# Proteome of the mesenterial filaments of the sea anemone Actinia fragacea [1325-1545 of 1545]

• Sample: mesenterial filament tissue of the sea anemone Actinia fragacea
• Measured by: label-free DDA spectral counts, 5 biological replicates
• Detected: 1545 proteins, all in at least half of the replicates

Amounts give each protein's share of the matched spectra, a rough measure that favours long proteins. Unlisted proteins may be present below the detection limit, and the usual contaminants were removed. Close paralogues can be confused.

symbol	protein	share (%)	found in
LOC116294503	atlastin-2-like	0.013	3/5
LOC116291920	U6 snRNA-associated Sm-like protein LSm4	0.012	3/5
LOC116302125	Eukaryotic translation initiation factor 2 subunit 2	0.012	3/5
LOC116301810	CLIP-associating protein 1-like isoform X1	0.012	3/5
LOC116301988	Dynein heavy chain 2, axonemal-like	0.012	3/5
LOC116295787	COMM domain-containing protein 7-like	0.012	3/5
LOC116292054	Cathepsin L1-like	0.012	3/5
LOC116305992	Regucalcin	0.012	3/5
LOC116302051	Spermatogenesis-associated protein 20-like	0.012	3/5
LOC116287800	Sister chromatid cohesion protein PDS5 homolog A-like isoform X1	0.012	3/5
LOC116297925	Large ribosomal subunit protein uL18	0.012	3/5
LOC116290411	Neurogenic locus notch homolog protein 1-like isoform X1	0.012	3/5
LOC116287271	Serine/threonine-protein phosphatase	0.012	3/5
LOC116296252	Rho GTPase-activating protein 26-like	0.012	3/5
LOC116292863	Purple acid phosphatase	0.012	3/5
LOC116290934	Protein FAM151A-like	0.012	3/5
LOC116307925	Uncharacterized protein LOC116307925	0.011	3/5
LOC116293357	peptidylprolyl isomerase	0.011	3/5
LOC116297038	Transcription factor A, mitochondrial-like	0.011	3/5
LOC116304537	Adrenodoxin-like	0.011	3/5
LOC116307022	Uncharacterized protein LOC116307022	0.011	3/5
LOC116303898	Protein OSCP1-like	0.011	3/5
LOC116295592	Synaptosomal-associated protein	0.011	3/5
LOC116297154	rRNA 2'-O-methyltransferase fibrillarin	0.011	3/5
LOC116305142	Early endosome antigen 1-like	0.011	3/5
LOC116295309	Ferritin	0.011	3/5
LOC116296749	Isovaleryl-CoA dehydrogenase, mitochondrial	0.011	3/5
LOC116293404	EF-hand domain-containing family member B-like	0.011	3/5
LOC116295671	Uncharacterized protein LOC116295671	0.011	3/5
LOC116293910	WASH complex subunit 2-like	0.011	3/5
LOC116308179	Signal recognition particle 19 kDa protein-like	0.011	3/5
LOC116295369	Myelin transcription factor 1-like protein	0.011	3/5
LOC116302430	RING finger protein unkempt homolog	0.011	3/5
LOC116297588	Centrosomal protein of 135 kDa-like isoform X1	0.011	3/5
LOC116295259	Membrane-associated guanylate kinase, WW and PDZ domain-containing protein 3-like	0.011	3/5
LOC116288480	Uncharacterized protein LOC116288480 isoform X1	0.011	3/5
LOC116300331	Tudor domain-containing protein 15-like isoform X1	0.011	3/5
LOC116293578	Uncharacterized protein LOC116293578	0.011	3/5
LOC116308275	ATPase family AAA domain-containing protein 3-like	0.011	3/5
LOC116291270	Transforming acidic coiled-coil-containing protein 3-like	0.011	3/5
LOC116297797	Transcription elongation factor	0.011	3/5
LOC116292085	Probable S-adenosylmethionine-dependent methyltransferase At5g38780 isoform X1	0.011	3/5
LOC116296508	Pollen-specific leucine-rich repeat extensin-like protein 3	0.011	3/5
LOC116299631	Polcalcin Jun o 2-like	0.011	3/5
LOC116295483	PTB domain-containing engulfment adapter protein 1-like	0.011	3/5
LOC116307454	Syntaxin-8-like isoform X1	0.011	3/5
LOC116306705	small monomeric GTPase	0.011	3/5
LOC116303049	Actin-like	0.011	3/5
LOC116289813	15-hydroxyprostaglandin dehydrogenase	0.011	3/5
LOC116291339	DBH-like monooxygenase protein 2 homolog	0.011	3/5
LOC116287357	Uncharacterized protein LOC116287357	0.011	3/5
LOC116299666	Dynein light intermediate chain	0.011	3/5
LOC116301822	Proteasome activator complex subunit 3-like	0.011	3/5
LOC116288233	Uncharacterized protein LOC116288233 isoform X1	0.011	3/5
LOC116305042	Deformed epidermal autoregulatory factor 1 homolog	0.011	3/5
LOC116297471	Glucosylceramidase	0.011	3/5
LOC116289399	ADP-ribosylation factor GTPase-activating protein 3-like	0.011	3/5
LOC116290839	FK506-binding protein 5-like	0.01	3/5
LOC116305510	Uncharacterized protein LOC116305510	0.01	3/5
LOC116296661	Uncharacterized protein LOC116296661	0.01	3/5
LOC116293409	Importin subunit beta-1-like	0.01	3/5
LOC116292502	Uncharacterized protein LOC116292502	0.01	3/5
LOC116286759	Cubilin-like	0.01	3/5
LOC116295731	Myrosinase 1-like	0.01	3/5
LOC116296923	Serine/arginine repetitive matrix protein 1-like isoform X1	0.01	3/5
LOC116299325	Protein enabled homolog isoform X1	0.01	3/5
LOC116290885	Neprilysin-like	0.01	3/5
LOC116306418	Calretinin-like isoform X1	0.01	3/5
LOC116302857	Uncharacterized protein LOC116302857	0.01	3/5
LOC116301791	ADP-ribosylation factor	0.01	3/5
LOC116289304	Uncharacterized protein LOC116289304	0.01	3/5
LOC116294037	Collagen alpha-1(XII) chain-like isoform X1	0.01	3/5
LOC116307558	F-actin-capping protein subunit alpha	0.01	3/5
LOC116289188	Endothelial differentiation-related factor 1-like	0.01	3/5
LOC116305012	Golgin subfamily B member 1-like isoform X1	0.01	3/5
LOC116306183	DELTA-alicitoxin-Pse2b-like	0.01	3/5
LOC116292171	Deleted in malignant brain tumors 1 protein-like	0.01	3/5
LOC116307268	Hemicentin-2-like	0.01	3/5
LOC116294312	Uncharacterized protein LOC116294312	0.01	3/5
LOC116300826	Extended synaptotagmin-2-like	0.01	3/5
LOC116292804	Annexin	0.01	3/5
LOC116304580	STE20-like serine/threonine-protein kinase isoform X1	0.01	3/5
LOC116296707	Poly(RC)-binding protein 3-like	0.01	3/5
LOC116299017	Calcium-transporting ATPase	0.01	3/5
LOC116308642	D-erythrulose reductase-like	0.01	3/5
LOC116296608	N-terminal EF-hand calcium-binding protein 1-like	0.01	3/5
LOC116295457	Cleavage and polyadenylation specificity factor subunit CG7185-like isoform X1	0.01	3/5
LOC116294167	Cysteine--tRNA ligase, cytoplasmic	0.01	3/5
LOC116293354	MAR-binding filament-like protein 1	0.01	3/5
LOC116307476	RING-type E3 ubiquitin transferase	0.01	3/5
LOC116290120	Ferric-chelate reductase 1	0.01	3/5
LOC116288915	Eukaryotic translation initiation factor 2 subunit 1	0.01	3/5
LOC116305737	Squamous cell carcinoma antigen recognized by T-cells 3-like	0.01	3/5
LOC116295041	KappaPI-actitoxin-Avd3e-like	0.01	3/5
LOC116307496	Receptor expression-enhancing protein	0.01	3/5
LOC116295620	Uncharacterized protein LOC116295620 isoform X2	0.01	3/5
LOC116307094	Glucosamine-6-phosphate isomerase	0.01	3/5
LOC116304095	Universal stress protein A-like protein	0.01	3/5
LOC116298913	28 kDa heat- and acid-stable phosphoprotein-like	0.01	3/5
LOC116298617	Syntaxin-6-like	0.01	3/5
LOC116300047	Cytochrome c oxidase subunit NDUFA4-like	0.01	3/5
LOC116306759	5'-3' exoribonuclease	0.01	3/5
LOC116306017	Uncharacterized protein LOC116306017	0.01	3/5
LOC116306941	Group XV phospholipase A2-like	0.01	3/5
LOC116306328	Uncharacterized protein LOC116306328	0.01	3/5
LOC116298754	Tauropine dehydrogenase-like	0.01	3/5
LOC116299945	Uncharacterized protein LOC116299945 isoform X1	0.01	3/5
LOC116307653	Uncharacterized protein LOC116307653	0.01	3/5
LOC116305851	Uncharacterized protein LOC116305851 isoform X1	0.01	3/5
LOC116303291	Sorting nexin-5-like	0.01	3/5
LOC116308625	Adapter molecule crk-like	0.01	3/5
LOC116294985	Uncharacterized protein LOC116294985	0.01	3/5
LOC116291710	Eukaryotic translation initiation factor 2A	0.01	3/5
LOC116287582	Serine/threonine-protein phosphatase	0.01	3/5
LOC116293127	Uncharacterized protein LOC116293127	0.01	3/5
LOC116296497	Coiled-coil domain-containing protein 93	0.01	3/5
LOC116306782	D-3-phosphoglycerate dehydrogenase	0.01	3/5
LOC116303997	Protein NLRC3-like	0.01	3/5
LOC116307541	HECT-type E3 ubiquitin transferase	0.01	3/5
LOC116289674	Syntaxin-like	0.01	3/5
LOC116294148	GDP-L-fucose synthase	0.01	3/5
LOC116297115	Delta(3,5)-Delta(2,4)-dienoyl-CoA isomerase, mitochondrial	0.01	3/5
LOC116307158	Mesencephalic astrocyte-derived neurotrophic factor homolog	0.01	3/5
LOC116291279	Major vault protein	0.0094	3/5
LOC116298975	26S proteasome non-ATPase regulatory subunit 7	0.0094	3/5
LOC116302494	Uncharacterized protein LOC116302494	0.0094	3/5
LOC116295445	Cell death-inducing p53-target protein 1 homolog	0.0094	3/5
LOC116305541	ribose-5-phosphate isomerase	0.0091	3/5
LOC116299704	Uncharacterized protein LOC116299704 isoform X1	0.0091	3/5
LOC116299607	Cilia- and flagella-associated protein 43	0.0091	3/5
LOC116288135	Uncharacterized protein LOC116288135 isoform X1	0.0091	3/5
LOC116307306	Dynein heavy chain 5, axonemal-like	0.0091	3/5
LOC116293790	Protein crumbs-like	0.0091	3/5
LOC116292196	Radial spoke head 14 homolog	0.0091	3/5
LOC116298450	guanidinoacetate N-methyltransferase	0.0091	3/5
LOC116305568	Nuclear receptor coactivator 5-like	0.0091	3/5
LOC116301335	Myc box-dependent-interacting protein 1-like	0.0091	3/5
LOC116307701	Isocitrate dehydrogenase	0.0091	3/5
LOC116302763	Oxysterol-binding protein	0.0091	3/5
LOC116303878	Uncharacterized protein LOC116303878	0.0091	3/5
LOC116290977	26S proteasome non-ATPase regulatory subunit 11A-like	0.0091	3/5
LOC116303700	Retinoschisin-like	0.0091	3/5
LOC116290211	Uncharacterized protein LOC116290211	0.0091	3/5
LOC116293595	Uridylate-specific endoribonuclease	0.0091	3/5
LOC116294379	Eukaryotic translation initiation factor 5	0.0091	3/5
LOC116288429	G protein-coupled receptor kinase	0.0091	3/5
LOC116304249	ornithine carbamoyltransferase	0.0091	3/5
LOC116306886	Protein unc-45 homolog B	0.0091	3/5
LOC116300431	Deleted in malignant brain tumors 1 protein-like isoform X1	0.0091	3/5
LOC116296439	Chondroitin proteoglycan 2-like isoform X1	0.0091	3/5
LOC116304999	LOW QUALITY PROTEIN: uncharacterized protein LOC116304999	0.0091	3/5
LOC116301187	Bifunctional epoxide hydrolase 2-like	0.0091	3/5
LOC116303166	Spermine synthase-like	0.0091	3/5
LOC116299490	Deoxynucleoside triphosphate triphosphohydrolase SAMHD1-like	0.0091	3/5
LOC116290823	non-specific serine/threonine protein kinase	0.0091	3/5
LOC116295972	hydroxymethylbilane synthase	0.0091	3/5
LOC116301665	E3 ubiquitin-protein ligase TRIM71-like	0.0091	3/5
LOC116293737	ADP-ribosylation factor-like protein 3	0.0091	3/5
LOC116298391	V-type proton ATPase subunit C	0.0091	3/5
LOC116289400	Ras-related protein Rab-21	0.0091	3/5
LOC116308440	Probable S-adenosylmethionine-dependent methyltransferase At5g37990	0.0091	3/5
LOC116298004	Lupus La protein homolog	0.0091	3/5
LOC116304231	T-complex protein 11-like protein 1	0.0091	3/5
LOC116306845	Probable glutamine--tRNA ligase	0.0091	3/5
LOC116298365	Coatomer subunit gamma	0.0091	3/5
LOC116303661	E3 ubiquitin-protein ligase TRIM71-like	0.0091	3/5
LOC116308282	Uncharacterized protein LOC116308282 isoform X1	0.0091	3/5
LOC116300679	Transportin-1-like	0.0091	3/5
LOC116292178	Unconventional myosin-Ie-like isoform X1	0.0091	3/5
LOC116291958	Uncharacterized protein LOC116291958	0.0091	3/5
LOC116288625	Prolyl endopeptidase FAP-like isoform X1	0.0091	3/5
LOC116303277	Phosphate carrier protein, mitochondrial-like	0.0091	3/5
LOC116303469	Uncharacterized protein LOC116303469	0.0091	3/5
LOC116289311	WASH complex subunit 5-like	0.0091	3/5
LOC116287880	Glutathione hydrolase 1 proenzyme-like	0.0091	3/5
LOC116290964	Dehydrogenase/reductase SDR family member 6	0.0091	3/5
LOC116307204	Uncharacterized protein LOC116307204 isoform X1	0.0091	3/5
LOC116293636	non-specific serine/threonine protein kinase	0.0091	3/5
LOC116286953	Alpha-taxilin-like	0.0091	3/5
LOC116306026	Short-chain collagen C4-like	0.0091	3/5
LOC116293699	Uncharacterized protein LOC116293699	0.0091	3/5
LOC116290993	small monomeric GTPase	0.0091	3/5
LOC116306480	ADP-ribosylation factor	0.0091	3/5
LOC116300563	NADH dehydrogenase [ubiquinone] 1 alpha subcomplex subunit 13	0.0091	3/5
LOC116295451	Uncharacterized protein LOC116295451 isoform X1	0.0091	3/5
LOC116294634	mitogen-activated protein kinase kinase	0.0091	3/5
LOC116302052	Adenylosuccinate lyase	0.0091	3/5
LOC116291899	NADH dehydrogenase [ubiquinone] 1 beta subcomplex subunit 7	0.0091	3/5
LOC116303022	Serine protease K12H4.7	0.0091	3/5
LOC116292581	Sarcosine dehydrogenase, mitochondrial-like	0.0091	3/5
LOC116297032	Protein ZNRD2-like	0.0091	3/5
LOC116293645	Lysosome membrane protein 2-like	0.0091	3/5
LOC116296262	Deoxyuridine 5'-triphosphate nucleotidohydrolase	0.0091	3/5
LOC116305754	Glycolipid transfer protein-like	0.0091	3/5
LOC116308979	Small nuclear ribonucleoprotein G	0.0091	3/5
LOC116289321	Uncharacterized protein LOC116289321	0.0091	3/5
LOC116297774	Uncharacterized protein LOC116297774	0.0091	3/5
LOC116289328	Late endosomal/lysosomal adaptor and MAPK and MTOR activator 5	0.0091	3/5
LOC116307162	Uncharacterized protein LOC116307162	0.0091	3/5
LOC116294149	Small nuclear ribonucleoprotein E	0.0091	3/5
LOC116295069	Galactokinase-like	0.0091	3/5
LOC116288081	Eukaryotic translation initiation factor 3 subunit K	0.0091	3/5
LOC116306536	Dehydrogenase/reductase SDR family member 1-like	0.0091	3/5
LOC116300890	1,4-alpha-glucan-branching enzyme-like isoform X1	0.0091	3/5
LOC116307122	Cytochrome P450 20A1-like	0.0091	3/5
LOC116298240	Splicing factor U2AF 26 kDa subunit-like isoform X2	0.0091	3/5
LOC116286928	Paired amphipathic helix protein Sin3b	0.0091	3/5
LOC116303746	Replication protein A 32 kDa subunit-like	0.0091	3/5
LOC116287301	Uncharacterized protein LOC116287301	0.0091	3/5
LOC116294560	Uncharacterized protein LOC116294560	0.0091	3/5
LOC116288041	Enoyl-[acyl-carrier-protein] reductase, mitochondrial	0.0091	3/5
LOC116298811	Tetratricopeptide repeat protein 38	0.0091	3/5
LOC116292892	Glycine-rich RNA-binding protein 10-like	0.0091	3/5
LOC116297492	Synembryn-A-like	0.0091	3/5
LOC116304210	Glycine amidinotransferase	0.0091	3/5
LOC116298227	PH domain-containing protein DDB_G0267786-like	0.0091	3/5
LOC116301423	Copine-8-like isoform X1	0.0091	3/5
LOC116307083	Ectonucleoside triphosphate diphosphohydrolase 1-like	0.0091	3/5
LOC116305692	Tetraspanin	0.0091	3/5
LOC116299050	Glycine-rich RNA-binding protein 2-like isoform X1	0.0091	3/5
LOC116307533	Uncharacterized protein LOC116307533	0.0091	3/5